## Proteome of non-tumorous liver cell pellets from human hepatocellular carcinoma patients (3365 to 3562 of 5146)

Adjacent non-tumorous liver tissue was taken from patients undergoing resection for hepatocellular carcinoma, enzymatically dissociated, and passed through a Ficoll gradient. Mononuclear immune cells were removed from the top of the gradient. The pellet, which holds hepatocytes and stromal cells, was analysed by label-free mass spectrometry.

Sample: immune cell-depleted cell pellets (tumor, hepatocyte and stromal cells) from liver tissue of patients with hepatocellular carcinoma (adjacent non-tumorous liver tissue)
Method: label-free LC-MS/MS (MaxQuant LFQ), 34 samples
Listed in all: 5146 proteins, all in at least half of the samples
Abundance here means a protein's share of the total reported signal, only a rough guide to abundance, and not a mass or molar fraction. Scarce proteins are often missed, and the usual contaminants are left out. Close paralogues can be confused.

| Symbol | Accession | Share (ppm) | Found in |
| --- | --- | --- | --- |
| MPDZ | O75970 | 7.8 | 31/34 |
| SNRPB2 | P08579 | 7.8 | 33/34 |
| COG4 | Q9H9E3 | 7.7 | 33/34 |
| TIMMDC1 | Q9NPL8 | 7.7 | 33/34 |
| PWP2 | Q15269 | 7.7 | 32/34 |
| CLN6 | Q9NWW5 | 7.7 | 29/34 |
| ALOX5AP | P20292 | 7.7 | 33/34 |
| CEBPZ | Q03701 | 7.7 | 32/34 |
| MICOS10 | Q5TGZ0 | 7.7 | 21/34 |
| SRPX | P78539 | 7.7 | 27/34 |
| HMCN1 | Q96RW7 | 7.7 | 28/34 |
| MGAT2 | Q10469 | 7.7 | 32/34 |
| PGLYRP2 | Q96PD5 | 7.7 | 29/34 |
| OARD1 | Q9Y530 | 7.7 | 31/34 |
| TBL3 | Q12788 | 7.7 | 30/34 |
| S100P | P25815 | 7.7 | 32/34 |
| GSTM2 | P28161 | 7.7 | 30/34 |
| CXADR | P78310 | 7.7 | 29/34 |
| RAB4B | P61018 | 7.7 | 28/34 |
| COMMD7 | Q86VX2 | 7.7 | 31/34 |
| APOL1 | O14791 | 7.7 | 24/34 |
| ARMC8 | Q8IUR7 | 7.7 | 30/34 |
| IER3IP1 | Q9Y5U9 | 7.7 | 32/34 |
| FAM91A1 | Q658Y4 | 7.7 | 31/34 |
| CPM | P14384 | 7.6 | 27/34 |
| MRPS35 | P82673 | 7.6 | 34/34 |
| TMEM30A | Q9NV96 | 7.6 | 31/34 |
| MYADM | Q96S97 | 7.6 | 28/34 |
| PTGFRN | Q9P2B2 | 7.6 | 31/34 |
| DOCK4 | Q8N1I0 | 7.6 | 32/34 |
| PGLYRP1 | O75594 | 7.6 | 30/34 |
| PUDP | Q08623 | 7.6 | 32/34 |
| WDR11 | Q9BZH6 | 7.6 | 33/34 |
| PURB | Q96QR8 | 7.5 | 30/34 |
| HLA-DMB | P28068 | 7.5 | 32/34 |
| SDC1 | P18827 | 7.5 | 27/34 |
| ASPG | Q86U10 | 7.5 | 26/34 |
| APBB1IP | Q7Z5R6 | 7.5 | 31/34 |
| PDAP1 | Q13442 | 7.5 | 27/34 |
| QRSL1 | Q9H0R6 | 7.5 | 31/34 |
| DLG1 | Q12959 | 7.5 | 28/34 |
| ABR | Q12979 | 7.5 | 27/34 |
| GTPBP4 | Q9BZE4 | 7.5 | 32/34 |
| PLCD1 | P51178 | 7.5 | 33/34 |
| FCHO2 | Q0JRZ9 | 7.5 | 32/34 |
| GNB4 | Q9HAV0 | 7.5 | 32/34 |
| ZC3HC1 | Q86WB0 | 7.5 | 32/34 |
| SNAP29 | O95721 | 7.5 | 32/34 |
| STAG1 | Q8WVM7 | 7.5 | 29/34 |
| PDLIM7 | Q9NR12 | 7.5 | 32/34 |
| ISCU | Q9H1K1 | 7.5 | 30/34 |
| ZFR | Q96KR1 | 7.5 | 32/34 |
| FBXO2 | Q9UK22 | 7.5 | 27/34 |
| NMRK1 | Q9NWW6 | 7.5 | 32/34 |
| FARP2 | O94887 | 7.5 | 32/34 |
| SOD3 | P08294 | 7.4 | 29/34 |
| PCNT | O95613 | 7.4 | 33/34 |
| BET1 | O15155 | 7.4 | 28/34 |
| WDR26 | Q9H7D7 | 7.4 | 33/34 |
| ATP6AP1 | Q15904 | 7.4 | 26/34 |
| POLR2E | P19388 | 7.4 | 33/34 |
| ZNF207 | O43670 | 7.4 | 29/34 |
| MYO1E | Q12965 | 7.4 | 31/34 |
| PTP4A1 | Q93096 | 7.4 | 29/34 |
| SAFB | Q15424 | 7.4 | 30/34 |
| APPL2 | Q8NEU8 | 7.4 | 28/34 |
| PCBD2 | Q9H0N5 | 7.4 | 32/34 |
| DDX39A | O00148 | 7.3 | 28/34 |
| SLC27A4 | Q6P1M0 | 7.3 | 31/34 |
| NDUFA1 | O15239 | 7.3 | 29/34 |
| ADSS2 | P30520 | 7.3 | 32/34 |
| NRBP2 | Q9NSY0 | 7.3 | 31/34 |
| CFAP20 | Q9Y6A4 | 7.3 | 31/34 |
| ALCAM | Q13740 | 7.3 | 33/34 |
| MARCO | Q9UEW3 | 7.3 | 27/34 |
| LDAH | Q9H6V9 | 7.3 | 31/34 |
| RAP2B | P61225 | 7.3 | 30/34 |
| GNAI1 | P63096 | 7.3 | 32/34 |
| NR3C1 | P04150 | 7.3 | 31/34 |
| MRPL24 | Q96A35 | 7.3 | 32/34 |
| LY75 | O60449 | 7.3 | 34/34 |
| SMARCD2 | Q92925 | 7.3 | 32/34 |
| SMAD4 | Q13485 | 7.3 | 31/34 |
| STARD5 | Q9NSY2 | 7.3 | 29/34 |
| LARP7 | Q4G0J3 | 7.2 | 31/34 |
| DHX8 | Q14562 | 7.2 | 30/34 |
| ALG12 | Q9BV10 | 7.2 | 29/34 |
| SLTM | Q9NWH9 | 7.2 | 34/34 |
| AEBP1 | Q8IUX7 | 7.2 | 32/34 |
| MYO5A | Q9Y4I1 | 7.2 | 30/34 |
| CRIP1 | P50238 | 7.2 | 32/34 |
| PIN1 | Q13526 | 7.2 | 33/34 |
| ERBIN | Q96RT1 | 7.2 | 29/34 |
| NUB1 | Q9Y5A7 | 7.2 | 32/34 |
| MTPAP | Q9NVV4 | 7.2 | 30/34 |
| WAS | P42768 | 7.2 | 32/34 |
| POLG | P54098 | 7.2 | 25/34 |
| DDX41 | Q9UJV9 | 7.1 | 22/34 |
| TRMU | O75648 | 7.1 | 30/34 |
| LGALSL | Q3ZCW2 | 7.1 | 29/34 |
| OGFOD2 | Q6N063 | 7.1 | 27/34 |
| ANO10 | Q9NW15 | 7.1 | 30/34 |
| LLGL2 | Q6P1M3 | 7.1 | 25/34 |
| CNBP | P62633 | 7.1 | 30/34 |
| CD2AP | Q9Y5K6 | 7.1 | 27/34 |
| PTPN9 | P43378 | 7.1 | 29/34 |
| KMT2A | Q03164 | 7.1 | 22/34 |
| BPNT2 | Q9NX62 | 7.1 | 33/34 |
| SBF1 | O95248 | 7.1 | 31/34 |
| CSTF3 | Q12996 | 7.1 | 31/34 |
| PRXL2B | Q8TBF2 | 7.1 | 32/34 |
| CYP2C18 | P33260 | 7.1 | 31/34 |
| PAPOLA | P51003 | 7.1 | 26/34 |
| EVI5 | O60447 | 7.1 | 19/34 |
| NDUFAF3 | Q9BU61 | 7 | 29/34 |
| GNL3 | Q9BVP2 | 7 | 27/34 |
| GSDME | O60443 | 7 | 28/34 |
| TRIM33 | Q9UPN9 | 7 | 28/34 |
| STK4 | Q13043 | 7 | 31/34 |
| HSBP1 | O75506 | 7 | 28/34 |
| PCGF6 | Q9BYE7 | 7 | 27/34 |
| RTP3 | Q9BQQ7 | 7 | 32/34 |
| NTMT1 | Q9BV86 | 7 | 29/34 |
| DIO1 | P49895 | 7 | 27/34 |
| GRSF1 | Q12849 | 7 | 33/34 |
| EMC2 | Q15006 | 7 | 32/34 |
| KIAA1217 | Q5T5P2 | 7 | 29/34 |
| PDSS2 | Q86YH6 | 7 | 32/34 |
| PEX6 | Q13608 | 7 | 28/34 |
| INTS1 | Q8N201 | 7 | 31/34 |
| PPP6R1 | Q9UPN7 | 7 | 34/34 |
| LAMTOR5 | O43504 | 7 | 32/34 |
| ARFGEF1 | Q9Y6D6 | 7 | 31/34 |
| LUC7L3 | O95232 | 7 | 33/34 |
| CMC1 | Q7Z7K0 | 7 | 26/34 |
| VPS41 | P49754 | 6.9 | 31/34 |
| WDR91 | A4D1P6 | 6.9 | 32/34 |
| IGKV2D-29/IGKV2-29/IGKV2D-26 | A0A075B6S2 | 6.9 | 27/34 |
| LYRM7 | Q5U5X0 | 6.9 | 29/34 |
| UBXN4 | Q92575 | 6.9 | 27/34 |
| TRRAP | Q9Y4A5 | 6.9 | 31/34 |
| TMSB10 | P63313 | 6.9 | 18/34 |
| NCK1 | P16333 | 6.9 | 32/34 |
| IMPACT | Q9P2X3 | 6.9 | 32/34 |
| LCMT1 | Q9UIC8 | 6.9 | 33/34 |
| ANXA9 | O76027 | 6.9 | 26/34 |
| ABHD15 | Q6UXT9 | 6.9 | 30/34 |
| LTN1 | O94822 | 6.9 | 31/34 |
| PISD | Q9UG56 | 6.9 | 30/34 |
| NR2C2AP | Q86WQ0 | 6.9 | 31/34 |
| CAMK2G | Q13555 | 6.9 | 29/34 |
| DCAF1 | Q9Y4B6 | 6.8 | 31/34 |
| FUCA2 | Q9BTY2 | 6.8 | 29/34 |
| INPP5D | Q92835 | 6.8 | 30/34 |
| DNAJC10 | Q8IXB1 | 6.8 | 31/34 |
| MRPL58 | Q14197 | 6.8 | 31/34 |
| ATG3 | Q9NT62 | 6.8 | 30/34 |
| ACY3 | Q96HD9 | 6.8 | 25/34 |
| WIPI2 | Q9Y4P8 | 6.8 | 28/34 |
| ARHGAP25 | P42331 | 6.8 | 33/34 |
| OVCA2 | Q8WZ82 | 6.8 | 30/34 |
| NCALD | P61601 | 6.8 | 30/34 |
| NFIA | Q12857 | 6.8 | 28/34 |
| PALM2AKAP2 | Q9Y2D5 | 6.8 | 28/34 |
| LAMTOR4 | Q0VGL1 | 6.8 | 26/34 |
| SIGLEC1 | Q9BZZ2 | 6.8 | 29/34 |
| DBR1 | Q9UK59 | 6.7 | 31/34 |
| RINT1 | Q6NUQ1 | 6.7 | 29/34 |
| NIBAN1 | Q9BZQ8 | 6.7 | 33/34 |
| LOXL1 | Q08397 | 6.7 | 30/34 |
| EXOC7 | Q9UPT5 | 6.7 | 32/34 |
| ECM1 | Q16610 | 6.7 | 31/34 |
| RARS2 | Q5T160 | 6.7 | 32/34 |
| GIMAP1 | Q8WWP7 | 6.7 | 32/34 |
| ISCA2 | Q86U28 | 6.7 | 29/34 |
| USP4 | Q13107 | 6.7 | 29/34 |
| ARSA | P15289 | 6.7 | 29/34 |
| SON | P18583 | 6.7 | 30/34 |
| MAL2 | Q969L2 | 6.7 | 29/34 |
| GALNT4 | Q8N4A0 | 6.7 | 21/34 |
| THBS1 | P07996 | 6.7 | 31/34 |
| SNF8 | Q96H20 | 6.7 | 29/34 |
| AAMDC | Q9H7C9 | 6.7 | 29/34 |
| DST | Q03001 | 6.7 | 30/34 |
| SMAP2 | Q8WU79 | 6.6 | 26/34 |
| EFHD1 | Q9BUP0 | 6.6 | 25/34 |
| DOLPP1 | Q86YN1 | 6.6 | 32/34 |
| NRBP1 | Q9UHY1 | 6.6 | 30/34 |
| FADD | Q13158 | 6.6 | 27/34 |
| CRELD1 | Q96HD1 | 6.6 | 32/34 |
| PXMP4 | Q9Y6I8 | 6.6 | 31/34 |
| OPA3 | Q9H6K4 | 6.6 | 28/34 |
| RAE1 | P78406 | 6.6 | 31/34 |
| RABGGTB | P53611 | 6.6 | 31/34 |
| SLC25A12 | O75746 | 6.6 | 31/34 |
| MTX3 | Q5HYI7 | 6.6 | 25/34 |
| PFDN5 | Q99471 | 6.6 | 28/34 |
| TP53I3 | Q53FA7 | 6.6 | 30/34 |